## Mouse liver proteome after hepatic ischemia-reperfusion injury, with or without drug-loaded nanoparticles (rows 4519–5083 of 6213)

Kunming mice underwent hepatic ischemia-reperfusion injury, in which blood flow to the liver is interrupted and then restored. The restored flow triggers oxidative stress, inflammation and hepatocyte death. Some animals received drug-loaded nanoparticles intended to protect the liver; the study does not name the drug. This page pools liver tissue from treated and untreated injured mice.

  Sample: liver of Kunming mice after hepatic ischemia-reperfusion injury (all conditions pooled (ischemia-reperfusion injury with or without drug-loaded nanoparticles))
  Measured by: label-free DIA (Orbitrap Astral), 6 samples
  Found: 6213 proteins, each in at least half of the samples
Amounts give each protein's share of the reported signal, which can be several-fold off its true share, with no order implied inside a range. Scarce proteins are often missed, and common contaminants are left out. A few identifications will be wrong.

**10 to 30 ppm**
  A2m – Alpha-2-macroglobulin-P
  Ablim2 – Actin-binding LIM protein 2
  Ackr1 – Atypical chemokine receptor 1
  Adam17 – Disintegrin and metalloproteinase domain-containing protein 17
  Add2 – Beta-adducin
  Adprh – ADP-ribosylhydrolase ARH1
  Ahcyl2 – Putative adenosylhomocysteinase 3
  Ahsa2 – Activator of 90 kDa heat shock protein ATPase homolog 2
  Akt1s1 – Proline-rich AKT1 substrate 1
  Alas1 – 5-aminolevulinate synthase, non-specific, mitochondrial
  Alkbh5 – RNA demethylase ALKBH5
  Alox12 – Polyunsaturated fatty acid lipoxygenase ALOX12
  Angptl3 – Angiopoietin-related protein 3
  Anks1a – Ankyrin repeat and SAM domain-containing protein 1A
  Apba3 – Amyloid-beta A4 precursor protein-binding family A member 3
  Appl2 – DCC-interacting protein 13-beta
  Arfrp1 – ADP-ribosylation factor-related protein 1
  Arhgap12 – Rho GTPase-activating protein 12
  Arhgef16 – Rho guanine nucleotide exchange factor 16
  Arid1a – AT-rich interactive domain-containing protein 1A
  Arih2 – E3 ubiquitin-protein ligase ARIH2
  Arl6ip4 – ADP-ribosylation factor-like protein 6-interacting protein 4
  Armc8 – Armadillo repeat-containing protein 8
  Arsa – Arylsulfatase A
  Ascc2 – Activating signal cointegrator 1 complex subunit 2
  Ate1 – Arginyl-tRNA--protein transferase 1
  Atg2b – Autophagy-related protein 2 homolog B
  Atp2a3 – Sarcoplasmic/endoplasmic reticulum calcium ATPase 3
  Atp2b2 – Plasma membrane calcium-transporting ATPase 2
  Atp6ap1 – V-type proton ATPase subunit S1
  Atrx – Transcriptional regulator ATRX
  B3galt6 – Beta-1,3-galactosyltransferase 6
  B4gat1 – Beta-1,4-glucuronyltransferase 1
  Baiap2l1 – BAR/IMD domain-containing adapter protein 2-like 1
  Bcat2 – Branched-chain-amino-acid aminotransferase, mitochondrial
  Bco2 – Carotenoid-cleaving dioxygenase, mitochondrial
  Bop1 – Ribosome biogenesis protein BOP1
  Brix1 – Ribosome biogenesis protein BRX1 homolog
  C1ra – Complement C1r-A subcomponent
  C1rl – Complement C1r subcomponent-like protein
  Camk1 – Calcium/calmodulin-dependent protein kinase type 1
  Camk2d – Calcium/calmodulin-dependent protein kinase type II subunit delta
  Camk2g – Calcium/calmodulin-dependent protein kinase type II subunit gamma
  Camsap3 – Calmodulin-regulated spectrin-associated protein 3
  Capn7 – Calpain-7
  Casp9 – Caspase-9
  Cav1 – Caveolin-1
  Cbfb – Core-binding factor subunit beta
  Ccdc12 – Coiled-coil domain-containing protein 12
  Ccdc91 – Coiled-coil domain-containing protein 91
  Ccnh – Cyclin-H
  Ccnt1 – Cyclin-T1
  Cd14 – Monocyte differentiation antigen CD14
  Cdc23 – Cell division cycle protein 23 homolog
  Cdc34 – Ubiquitin-conjugating enzyme E2 R1
  Cdk2 – Cyclin-dependent kinase 2
  Cdkn1b – Cyclin-dependent kinase inhibitor 1B
  Cers6 – Ceramide synthase 6
  Cggbp1 – CGG triplet repeat-binding protein 1
  Chchd5 – Coiled-coil-helix-coiled-coil-helix domain-containing protein 5
  Chd1 – Chromodomain-helicase-DNA-binding protein 1
  Chlsn – Cholesin
  Cirbp – Cold-inducible RNA-binding protein
  Clcn3 – H(+)/Cl(-) exchange transporter 3
  Cldn14 – Claudin-14
  Clec16a – Protein CLEC16A
  Clec3b – Tetranectin
  Clp1 – Polyribonucleotide 5'-hydroxyl-kinase Clp1
  Cnot2 – CCR4-NOT transcription complex subunit 2
  Col6a2 – Collagen alpha-2(VI) chain
  Cox7a1 – Cytochrome c oxidase subunit 7A1, mitochondrial
  Cpd – Carboxypeptidase D
  Cpeb2 – Cytoplasmic polyadenylation element-binding protein 2
  Cpeb4 – Cytoplasmic polyadenylation element-binding protein 4
  Crbn – Protein cereblon
  Crlf3 – Cytokine receptor-like factor 3
  Cst3 – Cystatin-C
  Ctnnbl1 – Beta-catenin-like protein 1
  Ctse – Cathepsin E
  Cyb5r1 – NADH-cytochrome b5 reductase 1
  Cyp17a1 – Steroid 17-alpha-hydroxylase/17,20 lyase
  Cyth4 – Cytohesin-4
  Dcp1a – mRNA-decapping enzyme 1A
  Ddx56 – Probable ATP-dependent RNA helicase DDX56
  Dhx8 – ATP-dependent RNA helicase DHX8
  Dip2b – Disco-interacting protein 2 homolog B
  Dis3l – DIS3-like exonuclease 1
  Dlg3 – Disks large homolog 3
  Dlgap4 – Disks large-associated protein 4
  Dnaaf10 – Dynein axonemal assembly factor 10
  Dock1 – Dedicator of cytokinesis protein 1
  Dock8 – Dedicator of cytokinesis protein 8
  Edem3 – ER degradation-enhancing alpha-mannosidase-like protein 3
  Efnb1 – Ephrin-B1
  Egln1 – Egl nine homolog 1
  Elane – Neutrophil elastase
  Ell – RNA polymerase II elongation factor ELL
  Endod1 – Endonuclease domain-containing 1 protein
  Enpp3 – Ectonucleotide pyrophosphatase/phosphodiesterase family member 3
  Ephb4 – Ephrin type-B receptor 4
  Eri1 – 3'-5' exoribonuclease 1
  Eri3 – ERI1 exoribonuclease 3
  Etv6 – Transcription factor ETV6
  Exosc3 – Exosome complex component RRP40
  F7 – Coagulation factor VII
  Fam135a – Protein FAM135A
  Fam20b – Glycosaminoglycan xylosylkinase
  Fam241b – Protein FAM241B
  Fam50a – Protein FAM50A
  Fbln5 – Fibulin-5
  Fbxo4 – F-box only protein 4
  Fen1 – Flap endonuclease 1
  Fhl3 – Four and a half LIM domains protein 3
  Fmnl2 – Formin-like protein 2
  Fnbp1 – Formin-binding protein 1
  Fyb1 – FYN-binding protein 1
  Fyttd1 – UAP56-interacting factor
  Gabpa – GA-binding protein alpha chain
  Galns – N-acetylgalactosamine-6-sulfatase
  Gatb – Glutamyl-tRNA(Gln) amidotransferase subunit B, mitochondrial
  Gca – Grancalcin
  Ggps1 – Geranylgeranyl pyrophosphate synthase
  Glce – D-glucuronyl C5-epimerase
  Gmfg – Glia maturation factor gamma
  Gmpr – GMP reductase 1
  Golga1 – Golgin subfamily A member 1
  Golga7 – Golgin subfamily A member 7
  Golm1 – Golgi membrane protein 1
  Gpr107 – Protein GPR107
  Gpr50 – Melatonin-related receptor
  Gpr89 – Golgi pH regulator
  Grk2 – Beta-adrenergic receptor kinase 1
  Gtf3c2 – General transcription factor 3C polypeptide 2
  Hdgfl3 – Hepatoma-derived growth factor-related protein 3
  Heatr5a – HEAT repeat-containing protein 5A
  Hgh1 – Protein HGH1 homolog
  Hikeshi – Protein Hikeshi
  Hnf1a – Hepatocyte nuclear factor 1-alpha
  Icam2 – Intercellular adhesion molecule 2
  Ifi204 – Interferon-activable protein 204
  Ifnar2 – Interferon alpha/beta receptor 2
  Igfbp4 – Insulin-like growth factor-binding protein 4
  Ikbkb – Inhibitor of nuclear factor kappa-B kinase subunit beta
  Ikbke – Inhibitor of nuclear factor kappa-B kinase subunit epsilon
  Il6st – Interleukin-6 receptor subunit beta
  Inpp5a – Inositol polyphosphate-5-phosphatase A
  Inpp5d – Phosphatidylinositol 3,4,5-trisphosphate 5-phosphatase 1
  Ints1 – Integrator complex subunit 1
  Ints10 – Integrator complex subunit 10
  Ints12 – Integrator complex subunit 12
  Ints4 – Integrator complex subunit 4
  Ints8 – Integrator complex subunit 8
  Ints9 – Integrator complex subunit 9
  Ipo8 – Importin-8
  Iqsec1 – IQ motif and SEC7 domain-containing protein 1
  Irf6 – Interferon regulatory factor 6
  Itga6 – Integrin alpha-6
  Itgam – Integrin alpha-M
  Itgb5 – Integrin beta-5
  Kifap3 – Kinesin-associated protein 3
  Klc1 – Kinesin light chain 1
  Klhl9 – Kelch-like protein 9
  Kpna2 – Importin subunit alpha-1
  Krr1 – KRR1 small subunit processome component homolog
  Kti12 – Protein KTI12 homolog
  Lacc1 – Purine nucleoside phosphorylase LACC1
  Lamc1 – Laminin subunit gamma-1
  Leo1 – RNA polymerase-associated protein LEO1
  Lifr – Leukemia inhibitory factor receptor
  Lig1 – DNA ligase 1
  Lipc – Hepatic triacylglycerol lipase
  Lpin2 – Phosphatidate phosphatase LPIN2
  Lrat – Lecithin retinol acyltransferase
  Lurap1l – Leucine rich adaptor protein 1-like
  Magi1 – Membrane-associated guanylate kinase, WW and PDZ domain-containing protein 1
  Mak16 – Protein MAK16 homolog
  Malsu1 – Mitochondrial assembly of ribosomal large subunit protein 1
  Man1a2 – Mannosyl-oligosaccharide 1,2-alpha-mannosidase IB
  Map3k20 – Mitogen-activated protein kinase kinase kinase 20
  Map3k4 – Mitogen-activated protein kinase kinase kinase 4
  Mapda – N6-Methyl-AMP deaminase
  Mapkapk5 – MAP kinase-activated protein kinase 5
  Mapre3 – Microtubule-associated protein RP/EB family member 3
  Mapt – Microtubule-associated protein tau
  Masp2 – Mannan-binding lectin serine protease 2
  Mb21d2 – Nucleotidyltransferase MB21D2
  Mcl1 – Induced myeloid leukemia cell differentiation protein Mcl-1 homolog
  Mcm3 – DNA replication licensing factor MCM3
  Mcrip2 – MAPK regulated corepressor interacting protein 2
  Met – Hepatocyte growth factor receptor
  Mettl9 – Protein-L-histidine N-pros-methyltransferase
  Mier1 – Mesoderm induction early response protein 1
  Mindy2 – Ubiquitin carboxyl-terminal hydrolase MINDY-2
  Mndal – Myeloid cell nuclear differentiation antigen-like protein
  Mon1a – Vacuolar fusion protein MON1 homolog A
  Mpeg1 – Macrophage-expressed gene 1 protein
  Mrps14 – Small ribosomal subunit protein uS14m
  Msh6 – DNA mismatch repair protein Msh6
  Msi2 – RNA-binding protein Musashi homolog 2
  Msrb3 – Methionine-R-sulfoxide reductase B3, mitochondrial
  Mst1 – Hepatocyte growth factor-like protein
  Mtg1 – Mitochondrial ribosome-associated GTPase 1
  Mtif2 – Translation initiation factor IF-2, mitochondrial
  Mtm1 – Myotubularin
  Mtmr1 – Phosphatidylinositol-3-phosphate phosphatase MTMR1
  Mtmr10 – Myotubularin-related protein 10
  Mtr – Methionine synthase
  Myof – Myoferlin
  Naa16 – N-alpha-acetyltransferase 16, NatA auxiliary subunit
  Ncf4 – Neutrophil cytosol factor 4
  Nedd4l – E3 ubiquitin-protein ligase NEDD4-like
  Nelfb – Negative elongation factor B
  Nfyc – Nuclear transcription factor Y subunit gamma
  Nhlrc3 – NHL repeat-containing protein 3
  Nhsl3 – NHS-like protein 3
  Nmd3 – 60S ribosomal export protein NMD3
  Nol11 – Nucleolar protein 11
  Nop9 – Nucleolar protein 9
  Nosip – Nitric oxide synthase-interacting protein
  Nr2f6 – Nuclear receptor subfamily 2 group F member 6
  Nr3c1 – Glucocorticoid receptor
  Nrbp1 – Nuclear receptor-binding protein
  Nrp1 – Neuropilin-1
  Ntm – Neurotrimin
  Nudt6 – Nucleoside diphosphate-linked moiety X motif 6
  Nvl – Nuclear valosin-containing protein-like
  Oard1 – ADP-ribose glycohydrolase OARD1
  Ogfod2 – 2-oxoglutarate and iron-dependent oxygenase domain-containing protein 2
  Pak1ip1 – p21-activated protein kinase-interacting protein 1
  Pank2 – Pantothenate kinase 2, mitochondrial
  Parp10 – Protein mono-ADP-ribosyltransferase PARP10
  Patj – InaD-like protein
  Pbrm1 – Protein polybromo-1
  Pcid2 – PCI domain-containing protein 2
  Pctp – Phosphatidylcholine transfer protein
  Pdcl – Phosducin-like protein
  Pde4c – 3',5'-cyclic-AMP phosphodiesterase 4C
  Pet100 – Protein PET100 homolog, mitochondrial
  Pfkfb2 – 6-phosphofructo-2-kinase/fructose-2,6-bisphosphatase 2
  Pi4kb – Phosphatidylinositol 4-kinase beta
  Pigk – GPI-anchor transamidase
  Pigt – GPI-anchor transamidase component PIGT
  Pip4p2 – Type 2 phosphatidylinositol 4,5-bisphosphate 4-phosphatase
  Pkn1 – Serine/threonine-protein kinase N1
  Pkn2 – Serine/threonine-protein kinase N2
  Pla1a – Phospholipase A1 member A
  Plcb1 – 1-phosphatidylinositol 4,5-bisphosphate phosphodiesterase beta-1
  Plcg2 – 1-phosphatidylinositol 4,5-bisphosphate phosphodiesterase gamma-2
  Plekha7 – Pleckstrin homology domain-containing family A member 7
  Plod1 – Procollagen-lysine,2-oxoglutarate 5-dioxygenase 1
  Pno1 – RNA-binding protein PNO1
  Poglut3 – Protein O-glucosyltransferase 3
  Polb – DNA polymerase beta
  Polr1c – DNA-directed RNA polymerases I and III subunit RPAC1
  Pom121 – Nuclear envelope pore membrane protein POM 121
  Ppan – Suppressor of SWI4 1 homolog
  Ppic – Peptidyl-prolyl cis-trans isomerase C
  Ppil2 – RING-type E3 ubiquitin-protein ligase PPIL2
  Ppp1r18 – Phostensin
  Ppp2r2d – Serine/threonine-protein phosphatase 2A 55 kDa regulatory subunit B delta isoform
  Ppp3r1 – Calcineurin subunit B type 1
  Pptc7 – Protein phosphatase PTC7 homolog
  Pqbp1 – Polyglutamine-binding protein 1
  Prg2 – Bone marrow proteoglycan
  Prkd3 – Serine/threonine-protein kinase D3
  Prlr – Prolactin receptor
  Pros1 – Vitamin K-dependent protein S
  Prpf39 – Pre-mRNA-processing factor 39
  Psd3 – PH and SEC7 domain-containing protein 3
  Psmg4 – Proteasome assembly chaperone 4
  Ptgfrn – Prostaglandin F2 receptor negative regulator
  Ptp4a1 – Protein tyrosine phosphatase type IVA 1
  Ptpn12 – Tyrosine-protein phosphatase non-receptor type 12
  Ptpn2 – Tyrosine-protein phosphatase non-receptor type 2
  Ptpn3 – Tyrosine-protein phosphatase non-receptor type 3
  Ptpra – Receptor-type tyrosine-protein phosphatase alpha
  Ptprk – Receptor-type tyrosine-protein phosphatase kappa
  Pum1 – Pumilio homolog 1
  Pum2 – Pumilio homolog 2
  Pus1 – Pseudouridylate synthase 1 homolog
  Pus7 – Pseudouridylate synthase 7 homolog
  Pwp2 – Periodic tryptophan protein 2 homolog
  Qrich1 – Transcriptional regulator QRICH1
  Qsox2 – Sulfhydryl oxidase 2
  Qtrt1 – Queuine tRNA-ribosyltransferase catalytic subunit 1
  Rab12 – Ras-related protein Rab-12
  Rab27a – Ras-related protein Rab-27A
  Rab33b – Ras-related protein Rab-33B
  Rabgap1l – Rab GTPase-activating protein 1-like
  Rabgef1 – Rab5 GDP/GTP exchange factor
  Rad50 – DNA repair protein RAD50
  Ralbp1 – RalA-binding protein 1
  Rbbp5 – Retinoblastoma-binding protein 5
  Rbbp6 – E3 ubiquitin-protein ligase RBBP6
  Rcbtb1 – RCC1 and BTB domain-containing protein 1
  Renbp – N-acylglucosamine 2-epimerase
  Reps1 – RalBP1-associated Eps domain-containing protein 1
  Retnlg – Resistin-like gamma
  Rfc4 – Replication factor C subunit 4
  Rgl3 – Ral guanine nucleotide dissociation stimulator-like 3
  Rhod – Rho-related GTP-binding protein RhoD
  Rin3 – Ras and Rab interactor 3
  Rmc1 – Regulator of MON1-CCZ1 complex
  Rngtt – mRNA-capping enzyme
  Rpf2 – Ribosome production factor 2 homolog
  Rpl37 – Large ribosomal subunit protein eL37
  Rpl7l1 – Large ribosomal subunit protein uL30-like 1
  Rps6kb1 – Ribosomal protein S6 kinase beta-1
  Rps6kc1 – Ribosomal protein S6 kinase delta-1
  Rrp1 – Ribosomal RNA processing protein 1 homolog A
  Rrp7a – Ribosomal RNA-processing protein 7 homolog A
  Saraf – Store-operated calcium entry-associated regulatory factor
  Scaf4 – SR-related and CTD-associated factor 4
  Scamp4 – Secretory carrier-associated membrane protein 4
  Sdr39u1 – Epimerase family protein SDR39U1
  Sdr42e1 – Short-chain dehydrogenase/reductase family 42E member 1
  Sema4b – Semaphorin-4B
  Serinc5 – Serine incorporator 5
  Serpina11 – Serpin A11
  Serpina7 – Thyroxine-binding globulin
  Sfr1 – Swi5-dependent recombination DNA repair protein 1 homolog
  Sin3a – Paired amphipathic helix protein Sin3a
  Slc14a1 – Urea transporter 1
  Slc15a4 – Solute carrier family 15 member 4
  Slc1a2 – Excitatory amino acid transporter 2
  Slc22a23 – Solute carrier family 22 member 23
  Slc27a1 – Long-chain fatty acid transport protein 1
  Slc30a10 – Calcium/manganese antiporter SLC30A10
  Slc35b4 – Nucleotide sugar transporter SLC35B4
  Slc38a10 – Solute carrier family 38 member 10
  Slc46a1 – Proton-coupled folate transporter
  Smad1 – Mothers against decapentaplegic homolog 1
  Smarca4 – SWI/SNF-related matrix-associated actin-dependent regulator of chromatin subfamily A member 4
  Smchd1 – Structural maintenance of chromosomes flexible hinge domain-containing protein 1
  Smg1 – Serine/threonine-protein kinase SMG1
  Smg6 – Telomerase-binding protein EST1A
  Smurf2 – E3 ubiquitin-protein ligase SMURF2
  Snrpe – Small nuclear ribonucleoprotein E
  Snta1 – Alpha-1-syntrophin
  Snx30 – Sorting nexin-30
  Sos1 – Son of sevenless homolog 1
  Sp3 – Transcription factor Sp3
  Spag7 – Sperm-associated antigen 7
  Spout1 – 28S rRNA (uridine-N(3))-methyltransferase
  Srgap2 – SLIT-ROBO Rho GTPase-activating protein 2
  Srxn1 – Sulfiredoxin-1
  Stag1 – Cohesin subunit SA-1
  Stard13 – StAR-related lipid transfer protein 13
  Stard3nl – STARD3 N-terminal-like protein
  Stard7 – StAR-related lipid transfer protein 7, mitochondrial
  Stim2 – Stromal interaction molecule 2
  Stk10 – Serine/threonine-protein kinase 10
  Stradb – STE20-related kinase adapter protein beta
  Stx16 – Syntaxin-16
  Stx6 – Syntaxin-6
  Stxbp1 – Syntaxin-binding protein 1
  Stxbp6 – Syntaxin-binding protein 6
  Sumf1 – Formylglycine-generating enzyme
  Synj1 – Synaptojanin-1
  Tacc2 – Transforming acidic coiled-coil-containing protein 2
  Taf9 – Transcription initiation factor TFIID subunit 9
  Tbc1d23 – TBC1 domain family member 23
  Tbce – Tubulin-specific chaperone E
  Tbk1 – Serine/threonine-protein kinase TBK1
  Tbl1xr1 – F-box-like/WD repeat-containing protein TBL1XR1
  Tcof1 – Treacle protein
  Tefm – Transcription elongation factor, mitochondrial
  Them6 – Protein THEM6
  Thoc3 – THO complex subunit 3
  Thoc6 – THO complex subunit 6 homolog
  Thoc7 – THO complex subunit 7 homolog
  Thumpd3 – tRNA (guanine(6)-N(2))-methyltransferase THUMP3
  Tifa – TRAF-interacting protein with FHA domain-containing protein A
  Tm2d3 – TM2 domain-containing protein 3
  Tm7sf3 – Transmembrane 7 superfamily member 3
  Tmem143 – Transmembrane protein 143
  Tmem168 – Transmembrane protein 168
  Tmem220 – Transmembrane protein 220
  Tmem41b – Transmembrane protein 41B
  Tmem63b – Mechanosensitive cation channel TMEM63B
  Tmf1 – TATA element modulatory factor
  Tmprss6 – Transmembrane protease serine 6
  Tnc – Tenascin
  Tnpo2 – Transportin-2
  Top3b – DNA topoisomerase 3-beta-1
  Tox4 – TOX high mobility group box family member 4
  Tp53rkb – EKC/KEOPS complex subunit Tp53rkb
  Tprg1l – Tumor protein p63-regulated gene 1-like protein
  Trappc10 – Trafficking protein particle complex subunit 10
  Trappc6b – Trafficking protein particle complex subunit 6B
  Trappc9 – Trafficking protein particle complex subunit 9
  Trim2 – Tripartite motif-containing protein 2
  Trim47 – E3 ubiquitin-protein ligase TRIM47
  Trip10 – Cdc42-interacting protein 4
  Trmt2a – tRNA (uracil-5-)-methyltransferase homolog A
  Trmt6 – tRNA (adenine(58)-N(1))-methyltransferase non-catalytic subunit TRM6
  Trp53i11 – Tumor protein p53-inducible protein 11
  Trrap – Transformation/transcription domain-associated protein
  Tsc2 – Tuberin
  Ttc7a – Tetratricopeptide repeat protein 7A
  Ttc9c – Tetratricopeptide repeat protein 9C
  Tubb6 – Tubulin beta-6 chain
  Tubgcp4 – Gamma-tubulin complex component 4
  Tut1 – Speckle targeted PIP5K1A-regulated poly(A) polymerase
  Txlng – Gamma-taxilin
  Ube2f – NEDD8-conjugating enzyme UBE2F
  Ubl7 – Ubiquitin-like protein 7
  Ubp1 – Upstream-binding protein 1
  Ubr1 – E3 ubiquitin-protein ligase UBR1
  Ubr2 – E3 ubiquitin-protein ligase UBR2
  Ubr3 – E3 ubiquitin-protein ligase UBR3
  Ubxn6 – UBX domain-containing protein 6
  Upf2 – Regulator of nonsense transcripts 2
  Upp2 – Uridine phosphorylase 2
  Use1 – Vesicle transport protein USE1
  Utp15 – U3 small nucleolar RNA-associated protein 15 homolog
  Vcam1 – Vascular cell adhesion protein 1
  Vma22 – Vacuolar ATPase assembly protein VMA22
  Vnn1 – Pantetheinase
  Vps16 – Vacuolar protein sorting-associated protein 16 homolog
  Vps37c – Vacuolar protein sorting-associated protein 37C
  Vps39 – Vam6/Vps39-like protein
  Vps50 – Syndetin
  Wars2 – Tryptophan--tRNA ligase, mitochondrial
  Wdr43 – WD repeat-containing protein 43
  Wdr6 – tRNA (34-2'-O)-methyltransferase regulator WDR6
  Xpc – DNA repair protein complementing XP-C cells homolog
  Ypel5 – Protein yippee-like 5
  Ythdf2 – YTH domain-containing family protein 2
  Zc3hc1 – Zinc finger C3HC-type protein 1
  Zdhhc17 – Palmitoyltransferase ZDHHC17
  Zdhhc6 – Palmitoyltransferase ZDHHC6
  Zfyve26 – Zinc finger FYVE domain-containing protein 26
  Zhx3 – Zinc fingers and homeoboxes protein 3
  Znrf2 – E3 ubiquitin-protein ligase ZNRF2

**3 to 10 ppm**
  Aaas – Aladin
  Abcg8 – ATP-binding cassette sub-family G member 8
  Abhd10 – Palmitoyl-protein thioesterase ABHD10, mitochondrial
  Abhd2 – Monoacylglycerol lipase ABHD2
  Adam9 – Disintegrin and metalloproteinase domain-containing protein 9
  Adnp – Activity-dependent neuroprotector homeobox protein
  Agps – Alkyldihydroxyacetonephosphate synthase, peroxisomal
  Agrn – Agrin
  Akt1 – RAC-alpha serine/threonine-protein kinase
  Alkbh3 – Alpha-ketoglutarate-dependent dioxygenase alkB homolog 3
  Antxr2 – Anthrax toxin receptor 2
  Arhgap45 – Rho GTPase-activating protein 45
  Asap1 – Arf-GAP with SH3 domain, ANK repeat and PH domain-containing protein 1
  Atp6v0a2 – V-type proton ATPase 116 kDa subunit a 2
  B3galt1 – Beta-1,3-galactosyltransferase 1
  Ccnk – Cyclin-K
  Cd99l2 – CD99 antigen-like protein 2
  Cdkal1 – Threonylcarbamoyladenosine tRNA methylthiotransferase
  Ceacam2 – Cell adhesion molecule CEACAM2
  Col6a5 – Collagen alpha-5(VI) chain
  Cpne2 – Copine-2
  Cpne8 – Copine-8
  Ctdp1 – RNA polymerase II subunit A C-terminal domain phosphatase
  Ctu1 – Cytoplasmic tRNA 2-thiolation protein 1
  Cyth1 – Cytohesin-1
  Dapk2 – Death-associated protein kinase 2
  Dcaf7 – DDB1- and CUL4-associated factor 7
  Ddx28 – Probable ATP-dependent RNA helicase DDX28
  Ddx47 – Probable ATP-dependent RNA helicase DDX47
  Dhx32 – Putative pre-mRNA-splicing factor ATP-dependent RNA helicase DHX32
  Dock6 – Dedicator of cytokinesis protein 6
  Dtnbp1 – Dysbindin
  Elmo1 – Engulfment and cell motility protein 1
  Elp5 – Elongator complex protein 5
  Eml3 – Echinoderm microtubule-associated protein-like 3
  Ensa – Alpha-endosulfine
  Exoc6 – Exocyst complex component 6
  Fam20a – Pseudokinase FAM20A
  FRRS1 – Ferric-chelate reductase 1
  Garem1 – GRB2-associated and regulator of MAPK protein
  Gipc1 – PDZ domain-containing protein GIPC1
  Glmn – Glomulin
  Herc6 – E3 ISG15--protein ligase Herc6
  Hk2 – Hexokinase-2
  Ifit3 – Interferon-induced protein with tetratricopeptide repeats 3
  Ilrun – Protein ILRUN
  Inppl1 – Phosphatidylinositol 3,4,5-trisphosphate 5-phosphatase 2
  Ints6 – Integrator complex subunit 6
  Kalrn – Kalirin
  Limd1 – LIM domain-containing protein 1
  Llph – Protein LLP homolog
  Lrsam1 – E3 ubiquitin-protein ligase LRSAM1
  Mad2l1 – Mitotic spindle assembly checkpoint protein MAD2A
  Magi3 – Membrane-associated guanylate kinase, WW and PDZ domain-containing protein 3
  Mcm2 – DNA replication licensing factor MCM2
  Mgat5 – Alpha-1,6-mannosylglycoprotein 6-beta-N-acetylglucosaminyltransferase A
  Mid1 – E3 ubiquitin-protein ligase Midline-1
  Mme – Neprilysin
  Mrpl55 – Large ribosomal subunit protein mL55
  Msh2 – DNA mismatch repair protein Msh2
  Mtmr2 – Phosphatidylinositol-3,5-bisphosphate 3-phosphatase MTMR2
  Mtmr9 – Myotubularin-related protein 9
  Naa20 – N-alpha-acetyltransferase 20
  Nbeal2 – Neurobeachin-like protein 2
  Ndufaf7 – Protein arginine methyltransferase NDUFAF7, mitochondrial
  Nelfe – Negative elongation factor E
  Noc2l – Nucleolar complex protein 2 homolog
  Nr2c2ap – Nuclear receptor 2C2-associated protein
  Nup62 – Nuclear pore glycoprotein p62
  Pbxip1 – Pre-B-cell leukemia transcription factor-interacting protein 1
  Pcif1 – mRNA (2'-O-methyladenosine-N(6)-)-methyltransferase
  Pik3ca – Phosphatidylinositol 4,5-bisphosphate 3-kinase catalytic subunit alpha isoform
  Pip4p1 – Type 1 phosphatidylinositol 4,5-bisphosphate 4-phosphatase
  Plekhf1 – Pleckstrin homology domain-containing family F member 1
  Plin5 – Perilipin-5
  Polr2g – DNA-directed RNA polymerase II subunit RPB7
  Prorp – Mitochondrial ribonuclease P catalytic subunit
  Pstpip2 – Proline-serine-threonine phosphatase-interacting protein 2
  Pxk – PX domain-containing protein kinase-like protein
  Qtrt2 – Queuine tRNA-ribosyltransferase accessory subunit 2
  Raf1 – RAF proto-oncogene serine/threonine-protein kinase
  Ralgapa2 – Ral GTPase-activating protein subunit alpha-2
  Ranbp9 – Ran-binding protein 9
  Rapgef4 – Rap guanine nucleotide exchange factor 4
  Retreg1 – Reticulophagy regulator 1
  Rfc3 – Replication factor C subunit 3
  Riox2 – Ribosomal oxygenase 2
  Rnf25 – E3 ubiquitin-protein ligase RNF25
  Rprd2 – Regulation of nuclear pre-mRNA domain-containing protein 2
  Saal1 – Protein SAAL1
  Sbno1 – Protein strawberry notch homolog 1
  Scyl3 – Protein-associating with the carboxyl-terminal domain of ezrin
  Sema4a – Semaphorin-4A
  Senp3 – Sentrin-specific protease 3
  Sipa1 – Signal-induced proliferation-associated protein 1
  Slc25a32 – Solute carrier family 25 member 32
  Slc30a5 – Proton-coupled zinc antiporter SLC30A5
  Slc38a2 – Sodium-coupled neutral amino acid symporter 2
  Smim15 – Small integral membrane protein 15
  Smpd1 – Sphingomyelin phosphodiesterase
  Sting1 – Stimulator of interferon genes protein
  Swi5 – DNA repair protein SWI5 homolog
  Tbxas1 – Thromboxane-A synthase
  Tlcd2 – TLC domain-containing protein 2
  Tmem223 – Transmembrane protein 223
  Tmem245 – Transmembrane protein 245
  Tmem87b – Transmembrane protein 87B
  Tpst2 – Protein-tyrosine sulfotransferase 2
  Trim21 – E3 ubiquitin-protein ligase TRIM21
  Trmt5 – tRNA (guanine(37)-N(1))-methyltransferase
  Ubap2 – Ubiquitin-associated protein 2
  Ubl3 – Ubiquitin-like protein 3
  Ubr5 – E3 ubiquitin-protein ligase UBR5
  Uprt – Uracil phosphoribosyltransferase homolog
  Usp6nl – USP6 N-terminal-like protein
  Vnn3 – Vascular non-inflammatory molecule 3
  Vps54 – Vacuolar protein sorting-associated protein 54
  Vti1a – Vesicle transport through interaction with t-SNAREs homolog 1A
  Wapl – Wings apart-like protein homolog
  Wdr3 – WD repeat-containing protein 3
  Wwc1 – Protein KIBRA
  Yipf6 – Protein YIPF6
  Yod1 – Ubiquitin thioesterase OTU1
  Yrdc – Threonylcarbamoyl-AMP synthase
  Ythdc1 – YTH domain-containing protein 1
  Zhx1 – Zinc fingers and homeoboxes protein 1
  Zmiz1 – Zinc finger MIZ domain-containing protein 1
  Znf431 – Zinc finger protein 431
  Znf512 – Zinc finger protein 512
  Zranb2 – Zinc finger Ran-binding domain-containing protein 2